## Homo sapiens GSDME, Gasdermin-E [O60443] (entries 1 to 281 of 563)

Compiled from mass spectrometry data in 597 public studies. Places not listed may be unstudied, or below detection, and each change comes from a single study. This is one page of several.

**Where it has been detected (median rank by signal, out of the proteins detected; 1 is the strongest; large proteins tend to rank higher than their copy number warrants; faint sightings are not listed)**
* head and neck squamous cell carcinoma tumor [#640 of 9200 (1 study)]
* HMy2.C1R cells [#690 of 7700 (1 study)]
* cholangiocytes [#780 of 7500 (1 study)]
* COR-L24 cells [#890 of 8500 (1 study)]
* UPMD2 cells [#570 of 3200 (1 study)]
* H292 cells [#420 of 1700 (1 study)]
* H226 cells [#590 of 3100 (1 study)]
* urothelial cells [#1000 of 7500 (1 study)]
* KGN cells [#800 of 4100 (3 studies, 670 to 1100)]
* HFFF-TERT fibroblasts (Homo sapiens with human cytomegalovirus) [#960 of 5800 (1 study)]
* urothelial cells (Homo sapiens with BK polyomavirus) [#1100 of 7500 (1 study)]
* limbal epithelial stem cells [#910 of 4100 (1 study)]
* monocyte-derived macrophages [#1000 of 5000 (6 studies, 620 to 1600)]
* HFFF2 cells [#1200 of 6700 (1 study)]
* HBEC3-KT cells [#1000 of 4600 (1 study)]
* SGBS preadipocytes [#760 of 2600 (1 study)]
* 2-cell embryo [#1200 of 6100 (1 study)]
* ACHN cells [#900 of 3400 (1 study)]
* N/TERT keratinocytes [#1100 of 4700 (1 study)]
* U-87 MG cells [#1100 of 5200 (4 studies, 420 to 1500)]
* T24 cells [#1200 of 5700 (3 studies, 1100 to 1300)]
* pancreatic duct-like organoids [#1000 of 4200 (1 study)]
* kidney tubular epithelial cells [#1600 of 9200 (1 study)]
* podocytes [#850 of 2700 (2 studies, 780 to 920)]
* SUM159PT cells [#1200 of 5600 (5 studies, 980 to 3500)]
* renal proximal tubular epithelial cells [#1500 of 7500 (1 study)]
* renal proximal tubular epithelial cells (Homo sapiens with BK polyomavirus) [#1500 of 7500 (1 study)]
* Hs 578T cells [#1300 of 5500 (1 study)]
* germinal vesicle oocytes [#1300 of 6000 (1 study)]
* ARPE-19 cells [#1400 of 6600 (2 studies, 1200 to 1600)]
* cytotrophoblast progenitor cells [#960 of 2900 (1 study)]
* NCI-H292 cells [#800 of 2000 (1 study)]
* hepatic stellate cells [#1400 of 6400 (1 study)]
* BJ-5ta cells [#1400 of 6400 (1 study)]
* MDA-MB-231-LM2 cells [#1400 of 5600 (1 study)]
* bronchial epithelial cells (Homo sapiens with Severe acute respiratory syndrome-related coronavirus) [#1300 of 5400 (1 study)]
* SH-SY5Y cells [#1600 of 7500 (13 studies, middle half 1400 to 1700)]
* placenta barrier model [#1600 of 7000 (1 study)]
* intestinal organoid monolayers (Homo sapiens with microbial community) [#1500 of 6300 (1 study)]
* microglia [#1600 of 7200 (1 study)]
* H4 cells [#1300 of 5100 (1 study)]
* SCaBER cells [#1400 of 5400 (1 study)]
* HCA2 fibroblasts [#840 of 2000 (1 study)]
* iPSC-derived macrophages [#1300 of 4500 (4 studies, 460 to 5100)]
* differentiated neurons [#1100 of 3200 (1 study)]
* bronchial epithelial cells (Homo sapiens with Severe acute respiratory syndrome coronavirus 2) [#1400 of 5400 (1 study)]
* lymphoblastoid cells [#1200 of 3600 (2 studies)]
* pancreatic stellate cells [#1300 of 4200 (1 study)]
* keratinocytes [#1300 of 4000 (5 studies, 1000 to 1700)]
* RCC4 cells [#1600 of 6300 (1 study)]
* GAMG cells [#1700 of 7000 (2 studies, 1500 to 1900)]
* gingival fibroblasts (Homo sapiens with Human alphaherpesvirus 1) [#1500 of 5200 (1 study)]
* oocytes [#910 of 1900 (1 study)]
* giant cell tumor of bone cells [#1800 of 7000 (1 study)]
* mesenchymal stem cells [#1700 of 6300 (3 studies, 940 to 3200)]
* iPSC-derived microglia [#1200 of 3100 (3 studies, 1100 to 1500)]
* cardiac fibroblasts [#1200 of 3200 (2 studies)]
* 451Lu cells [#1300 of 4000 (1 study)]
* hTERT RPE-1 cells [#1800 of 7100 (3 studies, 1700 to 1900)]
* DAOY cells [#1600 of 5900 (2 studies, 1300 to 2000)]
* MNT-1 cells [#1600 of 5800 (2 studies, 1400 to 1900)]
* SCC13 cells [#1400 of 4400 (1 study)]
* SK-MEL-239 cells [#1500 of 4700 (1 study)]
* cancer-associated fibroblasts [#1800 of 6700 (2 studies, 1300 to 2200)]
* dentate gyrus [#1500 of 4900 (1 study)]
* RPTEC/TERT1 cells [#1300 of 3300 (2 studies, 1200 to 1300)]
* low-grade serous ovarian carcinoma cell lines [#1600 of 5500 (1 study)]
* HepaRG cells [#1000 of 2200 (2 studies, 720 to 1300)]
* HepAD38 cells [#1400 of 4400 (1 study)]
* dental pulp stem cells [#1400 of 4400 (1 study)]
* JHOC-5 cells [#1800 of 6900 (2 studies, 1300 to 2300)]
* triple-negative breast cancer cells [#1100 of 2300 (1 study)]
* olfactory neuroepithelial cells [#1200 of 2900 (1 study)]
* LM3 cells [#1600 of 5300 (1 study)]
* Purkinje cells [#1300 of 3400 (1 study)]
* HT-1080 cells [#1600 of 5000 (5 studies, 1400 to 2200)]
* astrocytes [#1400 of 4000 (3 studies, 1200 to 3700)]
* SK-MEL-2 cells [#1800 of 6600 (1 study)]
* brown adipocytes [#1300 of 3100 (1 study)]
* C1R cells [#1100 of 2200 (1 study)]
* bronchial epithelial cells [#1500 of 4600 (2 studies, 1200 to 1800)]
* GSC456 glioblastoma stem cells [#1900 of 7000 (1 study)]
* monocytes (Homo sapiens with Zika virus) [#1200 of 2800 (1 study)]
* LGG275 astrocytoma cells [#1700 of 5300 (1 study)]
* placenta [#920 of 1600 (1 study)]
* lung microvascular endothelial cells [#1600 of 4600 (1 study)]
* HPDE cells [#1200 of 2500 (1 study)]
* SaOS-2 cells [#1900 of 7000 (1 study)]
* monocytes [#1200 of 2800 (1 study)]
* IMR-90 cells [#2000 of 7500 (1 study)]
* retinal pigment epithelium [#2000 of 7100 (1 study)]
* urothelial tumor cells [#1500 of 3700 (1 study)]
* 1BR3-hTERT cells [#2100 of 7400 (1 study)]
* brain microvascular endothelial cells [#1800 of 5300 (3 studies, 1600 to 3300)]
* skeletal muscle myotubes [#1400 of 3400 (2 studies, 1200 to 1700)]
* bladder cancer cell lines [#1700 of 4900 (1 study)]
* trophectoderm stem cells [#1300 of 3000 (1 study)]
* SK-MEL-147 cells [#2200 of 8000 (1 study)]
* iPSC-derived dopaminergic neurons [#2300 of 8800 (1 study)]
* bone marrow stromal stem cells [#1500 of 3700 (1 study)]
* colon organoids [#1100 of 2200 (1 study)]
* high-grade glioma [#1400 of 3500 (2 studies, 1000 to 1900)]
* menstrual blood-derived mesenchymal stem cells [#880 of 1300 (1 study)]
* A549 cells [#2000 of 6300 (24 studies, middle half 1600 to 2700)]
* NCH82 cells [#1300 of 2600 (1 study)]
* skin organoid epidermis [#2100 of 7100 (1 study)]
* osteoblasts [#2100 of 7100 (1 study)]
* myoblasts (Homo sapiens with Zika virus) [#1400 of 3300 (1 study)]
* A-498 cells [#1800 of 5300 (2 studies, 1400 to 2300)]
* SK-N-SH cells (Homo sapiens with West Nile virus) [#1400 of 3200 (1 study)]
* SK-HEP-1 cells [#1500 of 3600 (1 study)]
* mesangial cells [#2100 of 6800 (1 study)]
* SK-N-SH cells (Homo sapiens with Japanese encephalitis virus) [#1400 of 3200 (1 study)]
* C3A cells [#1500 of 3400 (1 study)]
* MDA-MB-231 cells [#1800 of 5000 (28 studies, middle half 1600 to 2200)]
* glioblastoma cells [#1800 of 5200 (4 studies, 1100 to 3800)]
* epidermis of skin equivalent [#1500 of 3700 (1 study)]
* SK-N-SH cells [#1500 of 3300 (1 study)]
* endothelial cells [#1700 of 4300 (1 study)]
* LX-2 cells [#2200 of 7300 (2 studies, 2100 to 2300)]
* myoblasts [#1400 of 2700 (2 studies, 1200 to 1500)]
* brain [#1800 of 4900 (4 studies, 1300 to 2800)]
* myotubes [#1600 of 3500 (2 studies, 1200 to 1900)]
* H4 neuroglioma cells [#1600 of 3500 (1 study)]
* organotypic epidermis [#2200 of 6700 (1 study)]
* macrophages [#1600 of 3600 (2 studies, 1300 to 1900)]
* HPNE cells [#1900 of 4900 (1 study)]
* induced neurons [#2100 of 6200 (3 studies, 1300 to 2100)]
* anus [#1400 of 2600 (1 study)]
* skin fibroblasts [#1800 of 4300 (8 studies, middle half 1500 to 2300)]
* cardiac endothelial cells [#2500 of 8400 (1 study)]
* medulla oblongata [#1500 of 2900 (1 study)]
* MEL202 R625G-DEG cells [#2400 of 7900 (1 study)]
* SD-1 cells [#2100 of 5700 (1 study)]
* HFFF-TERT fibroblasts [#2300 of 6900 (2 studies, 1700 to 2800)]
* MCF10A cells [#2200 of 6800 (6 studies, 1400 to 4400)]
* 786-O cells [#1200 of 1900 (2 studies, 1100 to 1300)]
* circulating osteoprogenitor cells [#1500 of 2900 (1 study)]
* kidney endothelial cells [#2500 of 8500 (1 study)]
* neuroepithelial stem cells [#1600 of 3200 (1 study)]
* carotid atherosclerotic plaque [#1800 of 4400 (1 study)]
* synovial fibroblasts [#2100 of 6000 (1 study)]
* K029A cells [#2200 of 6600 (1 study)]
* U2OS cells [#2000 of 5400 (17 studies, middle half 1700 to 2800)]
* synovial membrane [#2300 of 7000 (1 study)]
* blood outgrowth endothelial cells [#2500 of 8300 (1 study)]
* jejunal enterocytes [#2200 of 6200 (1 study)]
* fibroblasts (Homo sapiens with human cytomegalovirus) [#2300 of 6600 (1 study)]
* RPE1 cells [#1900 of 4600 (3 studies, 1300 to 2500)]
* HFFF2 cells (Homo sapiens with Human betaherpesvirus 5) [#2300 of 6800 (1 study)]
* stem cell-derived cardiomyocyte aggregates [#1800 of 4000 (1 study)]
* NCI-H838 cells [#1600 of 3100 (1 study)]
* HFFF-TERT fibroblasts (Homo sapiens with Vaccinia virus) [#2300 of 6900 (2 studies, 1900 to 2700)]
* lung endothelial cells [#2600 of 8500 (1 study)]
* iPSC-derived endothelial cells [#2300 of 6700 (1 study)]
* iPSC-derived astrocytes (Homo sapiens with JC polyomavirus) [#2500 of 7600 (1 study)]
* A549 cells (Homo sapiens with Influenza B virus) [#2100 of 5300 (1 study)]
* patient-derived glioblastoma cells [#1800 of 4100 (1 study)]
* cortical organoids [#2000 of 4900 (4 studies, 1700 to 2400)]
* liver endothelial cells [#2600 of 8400 (1 study)]
* brainstem [#1800 of 4000 (1 study)]
* SNU-423 cells [#2300 of 6600 (1 study)]
* MRC-5 cells [#2200 of 5900 (1 study)]
* A431 cells [#2600 of 7900 (3 studies, 2600 to 5500)]
* premotor cortex [#1800 of 3700 (1 study)]
* dermal lymphatic endothelial cells [#2000 of 4600 (1 study)]
* carotid artery [#1400 of 2200 (1 study)]
* foreskin fibroblasts [#2100 of 5100 (2 studies, 1600 to 2600)]
* OKF6/TERT1 cells [#1900 of 4100 (1 study)]
* iPSC-derived cortical neurons [#2200 of 5500 (2 studies, 1500 to 2900)]
* glioblastoma tumor [#1700 of 3100 (1 study)]
* MRC-5 cells (Homo sapiens with Simian adenovirus Y25 with Severe acute respiratory syndrome coronavirus 2) [#2300 of 5900 (1 study)]
* NB1 cells [#2700 of 8300 (2 studies, 2600 to 2900)]
* SK-N-SH cells (Homo sapiens with Severe acute respiratory syndrome coronavirus 2) [#2000 of 4600 (1 study)]
* white matter [#2200 of 5200 (2 studies, 2100 to 2200)]
* HUVEC [#2400 of 6300 (6 studies, 1100 to 3500)]
* SNU-387 cells [#2400 of 6300 (2 studies, 2200 to 2600)]
* endothelial colony forming cells [#2800 of 8300 (1 study)]
* KYSE-270 cells [#2800 of 8300 (1 study)]
* SQ20B cells [#1700 of 3200 (1 study)]
* bone marrow mesenchymal stromal cells [#2100 of 4800 (2 studies, 1900 to 2400)]
* lung [#3000 of 9800 (2 studies, 2100 to 4000)]
* DKFZ-BT66 cells [#2300 of 5700 (1 study)]
* midbrain organoids [#2000 of 4400 (2 studies, 1600 to 2500)]
* HMC3 cells [#2800 of 8200 (1 study)]
* UPMM2 cells [#1700 of 3000 (1 study)]
* soleus muscle [#2100 of 4700 (2 studies, 1800 to 2500)]
* Caki-1 cells [#1600 of 2800 (2 studies, 1300 to 2000)]
* HFE145 cells [#1500 of 2400 (1 study)]
* melanoma [#2700 of 7400 (2 studies, 2200 to 3200)]
* iPSC-derived neural cells [#2900 of 8300 (1 study)]
* medulloblastoma tumor [#2900 of 8300 (1 study)]
* pancreatic tumor [#2900 of 8200 (2 studies, 2800 to 2900)]
* iPSC-derived retinal pigment epithelium [#2800 of 7600 (1 study)]
* brain endothelial cells [#2900 of 8500 (1 study)]
* temporal cortex [#2200 of 4800 (2 studies)]
* sonicate fluid [#1700 of 2700 (1 study)]
* Caco-2 cells (Homo sapiens with Severe acute respiratory syndrome coronavirus 2) [#2300 of 5200 (3 studies, 1600 to 5100)]
* HFF-1 cells [#2400 of 5400 (3 studies, 2200 to 2400)]
* cerebellum [#2000 of 3800 (3 studies, 1900 to 2600)]
* HFF-1 cells (Homo sapiens with Human betaherpesvirus 5) [#2300 of 5100 (1 study)]
* A549-hACE2 cells (Homo sapiens with Severe acute respiratory syndrome coronavirus 2) [#2700 of 6700 (1 study)]
* A549-hACE2 cells [#2700 of 6700 (1 study)]
* coronary artery endothelial cells [#2300 of 4800 (2 studies, 1800 to 2700)]
* 143B cells [#2200 of 4500 (1 study)]
* iPSC-derived neurons [#2700 of 6900 (5 studies, 1500 to 4600)]
* medulloblastoma [#2900 of 7700 (2 studies, 2800 to 2900)]
* ES-2 cells [#2300 of 4800 (1 study)]
* MelJuSo cells [#2700 of 6700 (1 study)]
* lentoid bodies [#3100 of 8700 (1 study)]
* Ishikawa cells [#2700 of 6800 (1 study)]
* iPSC-derived astrocytes [#2700 of 6800 (4 studies, 1600 to 3500)]
* UM-UC-3 cells [#2100 of 4100 (2 studies, 1800 to 2500)]
* dermal fibroblasts [#2500 of 5700 (8 studies, middle half 1900 to 2900)]
* low-grade serous ovarian cancer cells [#2000 of 3400 (1 study)]
* olfactory bulb [#1900 of 3000 (2 studies, 1800 to 1900)]
* PC-3 cells [#2600 of 5800 (8 studies, middle half 2400 to 2800)]
* aortic endothelial cells [#2700 of 6100 (2 studies, 2500 to 2800)]
* internal thoracic artery endothelial cells [#1900 of 3000 (1 study)]
* BxPC-3 cells [#1800 of 2800 (2 studies, 1400 to 2300)]
* aortic valve [#2100 of 3800 (1 study)]
* metastatic pancreatic ductal adenocarcinoma tumor [#2900 of 7000 (1 study)]
* Hep3B2.1-7 cells [#2800 of 6600 (1 study)]
* HepG2 cells [#2900 of 7000 (16 studies, middle half 2200 to 3200)]
* BT-474 cells [#2400 of 4800 (1 study)]
* cultured adipocytes [#2700 of 6000 (1 study)]
* HGEK-16 gingival keratinocytes (Homo sapiens with Aggregatibacter aphrophilus) [#2000 of 3300 (1 study)]
* A549-ACE2 cells (Homo sapiens with Severe acute respiratory syndrome coronavirus 2) [#2700 of 6000 (2 studies, 1800 to 3700)]
* fibroblasts [#2700 of 6000 (4 studies, 1900 to 3800)]
* AC16 cells [#2800 of 6500 (2 studies, 2600 to 3100)]
* cultured breast cell line [#2900 of 6900 (1 study)]
* Tig120 fibroblasts [#2100 of 3500 (1 study)]
* occipital cortex [#2200 of 3800 (1 study)]
* HaCaT cells [#3200 of 8400 (3 studies, 3200 to 3600)]
* skin [#2500 of 5000 (2 studies, 2300 to 2700)]
* OVCAR-8 cells [#2800 of 6300 (2 studies, 2300 to 3400)]
* A549 cells (Homo sapiens with Human adenovirus C serotype 5) [#2700 of 5600 (1 study)]
* Caco-2 cells [#2500 of 4900 (6 studies, 1600 to 5100)]
* LPS141 cells [#2900 of 6600 (1 study)]
* prefrontal cortex [#3300 of 8500 (1 study)]
* bone marrow mesenchymal progenitor cells [#2100 of 3500 (1 study)]
* NCI-H1568 cells [#3000 of 7200 (1 study)]
* luminal progenitor cells [#2700 of 5800 (1 study)]
* SU.86.86 cells [#3200 of 7900 (1 study)]
* meibomian gland carcinoma cells [#2200 of 3800 (1 study)]
* iPSC-derived midbrain dopaminergic neurons [#3000 of 6800 (2 studies, 2900 to 3100)]
* articular chondrocytes [#3100 of 7200 (1 study)]
* pericytes [#2900 of 6500 (1 study)]
* A1847 cells [#2400 of 4400 (1 study)]
* A549 cells (Homo sapiens with Influenza A virus) [#3100 of 7100 (4 studies, 2000 to 4600)]
* HFFF-TERT fibroblasts (Homo sapiens with Human betaherpesvirus 5) [#3100 of 7000 (2 studies, 2600 to 3600)]
* MFM223 and MDA-MB-231 cells [#3100 of 6900 (1 study)]
* bone marrow mesenchymal stem cells [#2700 of 5500 (2 studies, 2600 to 2900)]
* A549-ACE2 cells [#2900 of 6000 (2 studies, 2000 to 3700)]
* myocardium [#2900 of 6000 (1 study)]
* frontal cortex [#2400 of 4100 (3 studies, 1800 to 2400)]
* glioma stem cells [#3400 of 8500 (2 studies, 3200 to 3600)]
* hCMEC/D3 cells [#2800 of 5500 (2 studies, 1100 to 4400)]
* A375R cells [#2800 of 5600 (1 study)]
* fibroblasts (Homo sapiens with Murine respirovirus) [#3200 of 7300 (1 study)]
* HGEK-16 gingival keratinocytes [#2100 of 3100 (1 study)]
* iPSC-derived myoblasts [#2800 of 5700 (1 study)]
* HGEK-16 gingival keratinocytes (Homo sapiens with Aggregatibacter aphrophilus with Aggregatibacter actinomycetemcomitans) [#2200 of 3300 (1 study)]
* parietal cortex [#2300 of 3700 (1 study)]
* kidney organoids [#2200 of 3500 (1 study)]
* A549 cells (Homo sapiens with Simian adenovirus Y25 with Severe acute respiratory syndrome coronavirus 2) [#3000 of 6400 (1 study)]
* EA.hy926 cells [#3400 of 7900 (2 studies, 3000 to 3800)]
* lung tumor [#3100 of 6600 (3 studies, 2400 to 4600)]
* C-28/I2 cells [#2400 of 3800 (1 study)]
* HaCaT cells (Homo sapiens with Human alphaherpesvirus 1) [#3100 of 6600 (1 study)]
* pericytes (Homo sapiens with Human immunodeficiency virus 1 with Severe acute respiratory syndrome coronavirus 2) [#3100 of 6500 (1 study)]
* liver metastasis [#3200 of 7000 (1 study)]
* iPSC-derived neuronal cells [#3400 of 7600 (1 study)]
* placental villi (Homo sapiens with Zika virus) [#2200 of 3200 (1 study)]
* HGEK-16 gingival keratinocytes (Homo sapiens with Aggregatibacter actinomycetemcomitans) [#2300 of 3300 (1 study)]
* A2780 cells [#3400 of 7300 (3 studies, 3100 to 5300)]
* HMEC-1 cells [#2300 of 3300 (1 study)]
* pericytes (Homo sapiens with Severe acute respiratory syndrome coronavirus 2) [#3200 of 6500 (1 study)]
* mature monocyte-derived dendritic cells [#2400 of 3800 (1 study)]
* jejunal mucosa [#3200 of 6400 (1 study)]
* trophoblast stem cells [#2600 of 4400 (1 study)]